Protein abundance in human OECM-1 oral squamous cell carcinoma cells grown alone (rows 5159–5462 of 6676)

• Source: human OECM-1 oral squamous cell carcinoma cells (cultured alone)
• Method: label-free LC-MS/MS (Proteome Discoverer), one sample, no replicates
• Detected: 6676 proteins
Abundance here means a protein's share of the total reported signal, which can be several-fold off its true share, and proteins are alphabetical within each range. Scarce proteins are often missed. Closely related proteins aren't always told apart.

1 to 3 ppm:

| Gene | Protein id | Protein name |
| --- | --- | --- |
| AAMDC | Q9H7C9 | Mth938 domain-containing protein |
| ABHD17B | Q5VST6 | Alpha/beta hydrolase domain-containing protein 17B |
| ACACB | O00763 | Acetyl-CoA carboxylase 2 |
| ACAD10 | Q6JQN1 | Acyl-CoA dehydrogenase family member 10 |
| ACOX3 | O15254 | Peroxisomal acyl-coenzyme A oxidase 3 |
| ADAT3 | Q96EY9 | Probable inactive tRNA-specific adenosine deaminase-like protein 3 |
| ADGRG6 | Q86SQ4 | Adhesion G-protein coupled receptor G6 |
| AFF4 | Q9UHB7 | AF4/FMR2 family member 4 |
| AGAP3 | Q96P47 | Arf-GAP with GTPase, ANK repeat and PH domain-containing protein 3 |
| AGTPBP1 | Q9UPW5 | Cytosolic carboxypeptidase 1 |
| AIRIM | Q9NX04 | AFG2-interacting ribosome maturation factor |
| AKAP10 | O43572 | A-kinase anchor protein 10, mitochondrial |
| ALG13 | Q9NP73 | UDP-N-acetylglucosamine transferase subunit ALG13 |
| ALG3 | Q92685 | Dol-P-Man:Man(5)GlcNAc(2)-PP-Dol alpha-1,3-mannosyltransferase |
| ANAPC4 | Q9UJX5 | Anaphase-promoting complex subunit 4 |
| ANKRD50 | Q9ULJ7 | Ankyrin repeat domain-containing protein 50 |
| ANKRD52 | Q8NB46 | Serine/threonine-protein phosphatase 6 regulatory ankyrin repeat subunit C |
| ANKRD9 | Q96BM1 | Ankyrin repeat domain-containing protein 9 |
| ANO10 | Q9NW15 | Anoctamin-10 |
| ANXA13 | P27216 | Annexin A13 |
| AP4E1 | Q9UPM8 | AP-4 complex subunit epsilon-1 |
| APAF1 | O14727 | Apoptotic protease-activating factor 1 |
| ARHGAP21 | Q5T5U3 | Rho GTPase-activating protein 21 |
| ARL6IP6 | Q8N6S5 | ADP-ribosylation factor-like protein 6-interacting protein 6 |
| ATF6B | Q99941 | Cyclic AMP-dependent transcription factor ATF-6 beta |
| ATP5MJ | P56378 | ATP synthase F(0) complex subunit j, mitochondrial |
| ATR | Q13535 | Serine/threonine-protein kinase ATR |
| B4GALT5 | O43286 | Beta-1,4-galactosyltransferase 5 |
| BAP1 | Q92560 | Ubiquitin carboxyl-terminal hydrolase BAP1 |
| BCL7C | Q8WUZ0 | B-cell CLL/lymphoma 7 protein family member C |
| BHLHE40 | O14503 | Class E basic helix-loop-helix protein 40 |
| BIRC2 | Q13490 | Baculoviral IAP repeat-containing protein 2 |
| BLOC1S1 | P78537 | Biogenesis of lysosome-related organelles complex 1 subunit 1 |
| BORCS5 | Q969J3 | BLOC-1-related complex subunit 5 |
| BRD7 | Q9NPI1 | Bromodomain-containing protein 7 |
| BRD8 | Q9H0E9 | Bromodomain-containing protein 8 |
| BSDC1 | Q9NW68 | BSD domain-containing protein 1 |
| BUB1 | O43683 | Mitotic checkpoint serine/threonine-protein kinase BUB1 |
| C1GALT1C1 | Q96EU7 | C1GALT1-specific chaperone 1 |
| C3orf38 | Q5JPI3 | Uncharacterized protein C3orf38 |
| C6orf47 | O95873 | Uncharacterized protein C6orf47 |
| CALCOCO2 | Q13137 | Calcium-binding and coiled-coil domain-containing protein 2 |
| CAPN7 | Q9Y6W3 | Calpain-7 |
| CARD6 | Q9BX69 | Caspase recruitment domain-containing protein 6 |
| CCDC127 | Q96BQ5 | Coiled-coil domain-containing protein 127 |
| CDK5RAP1 | Q96SZ6 | Mitochondrial tRNA methylthiotransferase CDK5RAP1 |
| CHCHD6 | Q9BRQ6 | MICOS complex subunit MIC25 |
| CHKA | P35790 | Choline kinase alpha |
| CHMP4A | Q9BY43 | Charged multivesicular body protein 4a |
| CHPF2 | Q9P2E5 | Chondroitin sulfate glucuronyltransferase |
| CHTF8 | P0CG13 | Chromosome transmission fidelity protein 8 homolog |
| CLIC5 | Q9NZA1 | Chloride intracellular channel protein 5 |
| CLP1 | Q92989 | Polyribonucleotide 5'-hydroxyl-kinase Clp1 |
| CNOT8 | Q9UFF9 | CCR4-NOT transcription complex subunit 8 |
| COQ7 | Q99807 | NADPH-dependent 3-demethoxyubiquinone 3-hydroxylase, mitochondrial |
| COX14 | Q96I36 | Cytochrome c oxidase assembly protein COX14 |
| COX16 | Q9P0S2 | Cytochrome c oxidase assembly protein COX16 homolog, mitochondrial |
| COX6B1 | P14854 | Cytochrome c oxidase subunit 6B1 |
| COX7A2 | P14406 | Cytochrome c oxidase subunit 7A2, mitochondrial |
| CRADD | P78560 | Death domain-containing protein CRADD |
| CRTC2 | Q53ET0 | CREB-regulated transcription coactivator 2 |
| CSNK1D | P48730 | Casein kinase I isoform delta |
| CTDSPL | O15194 | CTD small phosphatase-like protein |
| CUX2 | O14529 | Homeobox protein cut-like 2 |
| CXXC1 | Q9P0U4 | CXXC-type zinc finger protein 1 |
| CYBA | P13498 | Cytochrome b-245 light chain |
| DAPK1 | P53355 | Death-associated protein kinase 1 |
| DCBLD2 | Q96PD2 | Discoidin, CUB and LCCL domain-containing protein 2 |
| DCP2 | Q8IU60 | m7GpppN-mRNA hydrolase |
| DKK1 | O94907 | Dickkopf-related protein 1 |
| DOCK6 | Q96HP0 | Dedicator of cytokinesis protein 6 |
| DPAGT1 | Q9H3H5 | UDP-N-acetylglucosamine--dolichyl-phosphate N-acetylglucosaminephosphotransferase |
| DPH7 | Q9BTV6 | Diphthine methyltransferase |
| DPP7 | Q9UHL4 | Dipeptidyl peptidase 2 |
| DPY19L1 | Q2PZI1 | Protein C-mannosyl-transferase DPY19L1 |
| DUSP9 | Q99956 | Dual specificity protein phosphatase 9 |
| DVL1 | O14640 | Segment polarity protein dishevelled homolog DVL-1 |
| DYNC1I1 | O14576 | Cytoplasmic dynein 1 intermediate chain 1 |
| E2F4 | Q16254 | Transcription factor E2F4 |
| EMC9 | Q9Y3B6 | ER membrane protein complex subunit 9 |
| EPHA5 | P54756 | Ephrin type-A receptor 5 |
| ETFDH | Q16134 | Electron transfer flavoprotein-ubiquinone oxidoreductase, mitochondrial |
| FAM111A | Q96PZ2 | Serine protease FAM111A |
| FAM3A | P98173 | Protein FAM3A |
| FAM76B | Q5HYJ3 | Protein FAM76B |
| FBXL12 | Q9NXK8 | F-box/LRR-repeat protein 12 |
| FBXW8 | Q8N3Y1 | F-box/WD repeat-containing protein 8 |
| FCSK | Q8N0W3 | L-fucose kinase |
| FIG4 | Q92562 | Polyphosphoinositide phosphatase |
| FKBPL | Q9UIM3 | FK506-binding protein-like |
| FMNL1 | O95466 | Formin-like protein 1 |
| FOXJ3 | Q9UPW0 | Forkhead box protein J3 |
| GID4 | Q8IVV7 | Glucose-induced degradation protein 4 homolog |
| GPAT4 | Q86UL3 | Glycerol-3-phosphate acyltransferase 4 |
| GPATCH11 | Q8N954 | G patch domain-containing protein 11 |
| GPATCH4 | Q5T3I0 | G patch domain-containing protein 4 |
| GPC1 | P35052 | Glypican-1 |
| GPR89B | P0CG08 | Golgi pH regulator B |
| GPSM2 | P81274 | G-protein-signaling modulator 2 |
| GSDME | O60443 | Gasdermin-E |
| GTF2H1 | P32780 | General transcription factor IIH subunit 1 |
| H1-0 | P07305 | Histone H1.0 |
| HDAC7 | Q8WUI4 | Histone deacetylase 7 |
| HDAC8 | Q9BY41 | Histone deacetylase 8 |
| HELB | Q8NG08 | DNA helicase B |
| HERPUD1 | Q15011 | Homocysteine-responsive endoplasmic reticulum-resident ubiquitin-like domain member 1 protein |
| HIRIP3 | Q9BW71 | HIRA-interacting protein 3 |
| HMGA1 | P17096 | High mobility group protein HMG-I/HMG-Y |
| HS6ST2 | Q96MM7 | Heparan-sulfate 6-O-sulfotransferase 2 |
| HSCB | Q8IWL3 | Iron-sulfur cluster co-chaperone protein HscB |
| ICE2 | Q659A1 | Little elongation complex subunit 2 |
| ICMT | O60725 | Protein-S-isoprenylcysteine O-methyltransferase |
| IER3IP1 | Q9Y5U9 | Immediate early response 3-interacting protein 1 |
| IFT27 | Q9BW83 | Intraflagellar transport protein 27 homolog |
| IL1RAP | Q9NPH3 | Interleukin-1 receptor accessory protein |
| ILRUN | Q9H6K1 | Protein ILRUN |
| INO80C | Q6PI98 | INO80 complex subunit C |
| INPP5K | Q9BT40 | Inositol polyphosphate 5-phosphatase K |
| IPMK | Q8NFU5 | Inositol polyphosphate multikinase |
| KATNA1 | O75449 | Katanin p60 ATPase-containing subunit A1 |
| KDELR2 | P33947 | ER lumen protein-retaining receptor 2 |
| KGD4 | P82909 | Alpha-ketoglutarate dehydrogenase component 4 |
| KIAA1143 | Q96AT1 | Uncharacterized protein KIAA1143 |
| KIDINS220 | Q9ULH0 | Kinase D-interacting substrate of 220 kDa |
| LGALS8 | O00214 | Galectin-8 |
| LIX1L | Q8IVB5 | LIX1-like protein |
| LRP5 | O75197 | Low-density lipoprotein receptor-related protein 5 |
| LRP6 | O75581 | Low-density lipoprotein receptor-related protein 6 |
| LRRC8E | Q6NSJ5 | Volume-regulated anion channel subunit LRRC8E |
| MANBAL | Q9NQG1 | Protein MANBAL |
| MAP4K2 | Q12851 | Mitogen-activated protein kinase kinase kinase kinase 2 |
| MARVELD3 | Q96A59 | MARVEL domain-containing protein 3 |
| MAST4 | O15021 | Microtubule-associated serine/threonine-protein kinase 4 |
| MEAF6 | Q9HAF1 | Chromatin modification-related protein MEAF6 |
| MED13 | Q9UHV7 | Mediator of RNA polymerase II transcription subunit 13 |
| MEX3D | Q86XN8 | RNA-binding protein MEX3D |
| MICA | Q29983 | MHC class I polypeptide-related sequence A |
| MIER1 | Q8N108 | Mesoderm induction early response protein 1 |
| MINDY3 | Q9H8M7 | Ubiquitin carboxyl-terminal hydrolase MINDY-3 |
| MLX | Q9UH92 | Max-like protein X |
| MMACHC | Q9Y4U1 | Cyanocobalamin reductase / alkylcobalamin dealkylase |
| MOCS2 | O96007 | Molybdopterin synthase catalytic subunit |
| MPC2 | O95563 | Mitochondrial pyruvate carrier 2 |
| MRGBP | Q9NV56 | MRG/MORF4L-binding protein |
| MRPL35 | Q9NZE8 | Large ribosomal subunit protein bL35m |
| MRPL54 | Q6P161 | Large ribosomal subunit protein mL54 |
| MRPS18C | Q9Y3D5 | Small ribosomal subunit protein bS18m |
| MST1R | Q04912 | Macrophage-stimulating protein receptor |
| MTERF3 | Q96E29 | Transcription termination factor 3, mitochondrial |
| MTFP1 | Q9UDX5 | Mitochondrial fission process protein 1 |
| MTFR1 | Q15390 | Mitochondrial fission regulator 1 |
| MTMR14 | Q8NCE2 | Phosphatidylinositol-3,5-bisphosphate 3-phosphatase MTMR14 |
| MUC1 | P15941 | Mucin-1 |
| MUL1 | Q969V5 | Mitochondrial ubiquitin ligase activator of NFKB 1 |
| MYADM | Q96S97 | Myeloid-associated differentiation marker |
| NAF1 | Q96HR8 | H/ACA ribonucleoprotein complex non-core subunit NAF1 |
| NBAS | A2RRP1 | NBAS subunit of NRZ tethering complex |
| NBR1 | Q14596 | Next to BRCA1 gene 1 protein |
| NCOA7 | Q8NI08 | Nuclear receptor coactivator 7 |
| NDUFB1 | O75438 | NADH dehydrogenase [ubiquinone] 1 beta subcomplex subunit 1 |
| NEMP1 | O14524 | Nuclear envelope integral membrane protein 1 |
| NENF | Q9UMX5 | Neudesin |
| NFAT5 | O94916 | Nuclear factor of activated T-cells 5 |
| NFU1 | Q9UMS0 | NFU1 iron-sulfur cluster scaffold homolog, mitochondrial |
| NIN | Q8N4C6 | Ninein |
| NKIRAS2 | Q9NYR9 | NF-kappa-B inhibitor-interacting Ras-like protein 2 |
| NKTR | P30414 | NK-tumor recognition protein |
| NOMO1 | Q15155 | BOS complex subunit NOMO1 |
| NPHP3 | Q7Z494 | Nephrocystin-3 |
| NQO2 | P16083 | Ribosyldihydronicotinamide dehydrogenase [quinone] |
| NR2F6 | P10588 | Nuclear receptor subfamily 2 group F member 6 |
| NRDE2 | Q9H7Z3 | Nuclear exosome regulator NRDE2 |
| NSD2 | O96028 | Histone-lysine N-methyltransferase NSD2 |
| NSUN6 | Q8TEA1 | tRNA (cytosine(72)-C(5))-methyltransferase NSUN6 |
| NT5E | P21589 | 5'-nucleotidase |
| NUDT12 | Q9BQG2 | NAD-capped RNA hydrolase NUDT12 |
| NUP42 | O15504 | Nucleoporin NUP42 |
| OPA3 | Q9H6K4 | Optic atrophy 3 protein |
| ORMDL2 | Q53FV1 | ORM1-like protein 2 |
| OSGEPL1 | Q9H4B0 | tRNA N6-adenosine threonylcarbamoyltransferase, mitochondrial |
| PARP10 | Q53GL7 | Protein mono-ADP-ribosyltransferase PARP10 |
| PBDC1 | Q9BVG4 | Protein PBDC1 |
| PCF11 | O94913 | Pre-mRNA cleavage complex 2 protein Pcf11 |
| PCGF5 | Q86SE9 | Polycomb group RING finger protein 5 |
| PDE5A | O76074 | cGMP-specific 3',5'-cyclic phosphodiesterase |
| PDZK1 | Q5T2W1 | Na(+)/H(+) exchange regulatory cofactor NHE-RF3 |
| PEX19 | P40855 | Peroxisomal biogenesis factor 19 |
| PGAM2 | P15259 | Phosphoglycerate mutase 2 |
| PHAF1 | Q9BSU1 | Phagosome assembly factor 1 |
| PHC3 | Q8NDX5 | Polyhomeotic-like protein 3 |
| PHF23 | Q9BUL5 | PHD finger protein 23 |
| PHF8 | Q9UPP1 | Histone lysine demethylase PHF8 |
| PHKA1 | P46020 | Phosphorylase b kinase regulatory subunit alpha, skeletal muscle isoform |
| PIAS4 | Q8N2W9 | E3 SUMO-protein ligase PIAS4 |
| PIK3R2 | O00459 | Phosphatidylinositol 3-kinase regulatory subunit beta |
| PIP4P1 | Q86T03 | Type 1 phosphatidylinositol 4,5-bisphosphate 4-phosphatase |
| PLPP3 | O14495 | Phospholipid phosphatase 3 |
| POLG2 | Q9UHN1 | DNA polymerase subunit gamma-2 |
| POLR2D | O15514 | DNA-directed RNA polymerase II subunit RPB4 |
| PRKD2 | Q9BZL6 | Serine/threonine-protein kinase D2 |
| PRXL2C | Q7RTV5 | Peroxiredoxin-like 2C |
| PSMB9 | P28065 | Proteasome subunit beta type-9 |
| PTER | Q96BW5 | N-acetyltaurine hydrolase |
| PTGS2 | P35354 | Prostaglandin G/H synthase 2 |
| PTPRD | P23468 | Receptor-type tyrosine-protein phosphatase delta |
| PTRH1 | Q86Y79 | Peptidyl-tRNA hydrolase |
| PXDN | Q92626 | Peroxidasin homolog |
| RAB11FIP5 | Q9BXF6 | Rab11 family-interacting protein 5 |
| RAB24 | Q969Q5 | Ras-related protein Rab-24 |
| RAB25 | P57735 | Ras-related protein Rab-25 |
| RAB2B | Q8WUD1 | Ras-related protein Rab-2B |
| RAB4B | P61018 | Ras-related protein Rab-4B |
| RAD51C | O43502 | DNA repair protein RAD51 homolog 3 |
| RASSF1 | Q9NS23 | Ras association domain-containing protein 1 |
| RBM33 | Q96EV2 | RNA-binding protein 33 |
| RBM38 | Q9H0Z9 | RNA-binding protein 38 |
| RBP1 | P09455 | Retinol-binding protein 1 |
| RC3H2 | Q9HBD1 | Roquin-2 |
| REEP3 | Q6NUK4 | Receptor expression-enhancing protein 3 |
| RETREG2 | Q8NC44 | Reticulophagy regulator 2 |
| RNASEL | Q05823 | 2-5A-dependent ribonuclease |
| RNF126 | Q9BV68 | E3 ubiquitin-protein ligase RNF126 |
| RNF141 | Q8WVD5 | RING finger protein 141 |
| RNF181 | Q9P0P0 | E3 ubiquitin-protein ligase RNF181 |
| RNF213 | Q63HN8 | E3 ubiquitin-protein ligase RNF213 |
| RNF25 | Q96BH1 | E3 ubiquitin-protein ligase RNF25 |
| RNF34 | Q969K3 | E3 ubiquitin-protein ligase RNF34 |
| RNF7 | Q9UBF6 | RING-box protein 2 |
| RPS4Y2 | Q8TD47 | Small ribosomal subunit protein eS4, Y isoform 2 |
| RRP36 | Q96EU6 | Ribosomal RNA processing protein 36 homolog |
| RTL8A | Q9BWD3 | Retrotransposon Gag-like protein 8A |
| RYBP | Q8N488 | RING1 and YY1-binding protein |
| S100A7 | P31151 | Protein S100-A7 |
| SASH1 | O94885 | SAM and SH3 domain-containing protein 1 |
| SDHAF2 | Q9NX18 | Succinate dehydrogenase assembly factor 2, mitochondrial |
| SELENOI | Q9C0D9 | Ethanolaminephosphotransferase 1 |
| SEMA5A | Q13591 | Semaphorin-5A |
| SFXN4 | Q6P4A7 | Sideroflexin-4 |
| SH3BGRL2 | Q9UJC5 | SH3 domain-binding glutamic acid-rich-like protein 2 |
| SIKE1 | Q9BRV8 | Suppressor of IKBKE 1 |
| SIRT2 | Q8IXJ6 | NAD-dependent protein deacetylase sirtuin-2 |
| SKA1 | Q96BD8 | SKA complex subunit 1 |
| SLC19A1 | P41440 | Reduced folate transporter |
| SLC25A46 | Q96AG3 | Mitochondrial outer membrane protein SLC25A46 |
| SLC35A1 | P78382 | CMP-sialic acid transporter |
| SLC7A6OS | Q96CW6 | Probable RNA polymerase II nuclear localization protein SLC7A6OS |
| SLFN5 | Q08AF3 | Schlafen family member 5 |
| SMAD1 | Q15797 | Mothers against decapentaplegic homolog 1 |
| SMAP | O00193 | Small acidic protein |
| SMURF2 | Q9HAU4 | E3 ubiquitin-protein ligase SMURF2 |
| SPAG1 | Q07617 | Sperm-associated antigen 1 |
| SPG11 | Q96JI7 | Spatacsin |
| SPTLC3 | Q9NUV7 | Serine palmitoyltransferase 3 |
| SRBD1 | Q8N5C6 | S1 RNA-binding domain-containing protein 1 |
| SRCAP | Q6ZRS2 | Helicase SRCAP |
| SRR | Q9GZT4 | Serine racemase |
| ST3GAL1 | Q11201 | CMP-N-acetylneuraminate-beta-galactosamide-alpha-2,3-sialyltransferase 1 |
| STAG1 | Q8WVM7 | Cohesin subunit SA-1 |
| STAM2 | O75886 | Signal transducing adapter molecule 2 |
| STC1 | P52823 | Stanniocalcin-1 |
| TAF5L | O75529 | TAF5-like RNA polymerase II p300/CBP-associated factor-associated factor 65 kDa subunit 5L |
| TAOK2 | Q9UL54 | Serine/threonine-protein kinase TAO2 |
| TBC1D24 | Q9ULP9 | TBC1 domain family member 24 |
| TBC1D2B | Q9UPU7 | TBC1 domain family member 2B |
| TCAF1 | Q9Y4C2 | TRPM8 channel-associated factor 1 |
| TCEAL4 | Q96EI5 | Transcription elongation factor A protein-like 4 |
| TIMELESS | Q9UNS1 | Protein timeless homolog |
| TIMP2 | P16035 | Metalloproteinase inhibitor 2 |
| TMEM223 | A0PJW6 | Transmembrane protein 223 |
| TNFRSF10A | O00220 | Tumor necrosis factor receptor superfamily member 10A |
| TNRC6A | Q8NDV7 | Trinucleotide repeat-containing gene 6A protein |
| TOM1L1 | O75674 | TOM1-like protein 1 |
| TOMM7 | Q9P0U1 | Mitochondrial import receptor subunit TOM7 homolog |
| TPM1 | P09493 | Tropomyosin alpha-1 chain |
| TRAM2 | Q15035 | Translocating chain-associated membrane protein 2 |
| TRNAU1AP | Q9NX07 | tRNA selenocysteine 1-associated protein 1 |
| TRPS1 | Q9UHF7 | Zinc finger transcription factor Trps1 |
| TSEN2 | Q8NCE0 | tRNA-splicing endonuclease subunit Sen2 |
| TUBB8 | Q3ZCM7 | Tubulin beta-8 chain |
| UAP1L1 | Q3KQV9 | UDP-N-acetylhexosamine pyrophosphorylase-like protein 1 |
| UBAC1 | Q9BSL1 | Ubiquitin-associated domain-containing protein 1 |
| UBE2J2 | Q8N2K1 | Ubiquitin-conjugating enzyme E2 J2 |
| UBP1 | Q9NZI7 | Upstream-binding protein 1 |
| UGCG | Q16739 | Ceramide glucosyltransferase |
| UQCC4 | Q4G0I0 | Ubiquinol-cytochrome c reductase complex assembly factor 4 |
| USP54 | Q70EL1 | Ubiquitin carboxyl-terminal hydrolase 54 |
| UTP23 | Q9BRU9 | rRNA-processing protein UTP23 homolog |
| VTI1A | Q96AJ9 | Vesicle transport through interaction with t-SNAREs homolog 1A |
| WDR75 | Q8IWA0 | WD repeat-containing protein 75 |
| WWC2 | Q6AWC2 | Protein WWC2 |
| XPC | Q01831 | DNA repair protein complementing XP-C cells |
| XRCC3 | O43542 | DNA repair protein XRCC3 |
| YEATS2 | Q9ULM3 | YEATS domain-containing protein 2 |
| YIPF5 | Q969M3 | Protein YIPF5 |
| YOD1 | Q5VVQ6 | Ubiquitin thioesterase OTU1 |
| ZBTB21 | Q9ULJ3 | Zinc finger and BTB domain-containing protein 21 |
| ZDHHC20 | Q5W0Z9 | Palmitoyltransferase ZDHHC20 |
| ZNF460 | Q14592 | Zinc finger protein 460 |
| ZNF462 | Q96JM2 | Zinc finger protein 462 |
| ZNF546 | Q86UE3 | Zinc finger protein 546 |
| ZNF592 | Q92610 | Zinc finger protein 592 |
| ZNRF1 | Q8ND25 | E3 ubiquitin-protein ligase ZNRF1 |
| ZSWIM8 | A7E2V4 | Zinc finger SWIM domain-containing protein 8 |
| ZWINT | O95229 | Outer kinetochore KNL1 complex subunit ZWINT |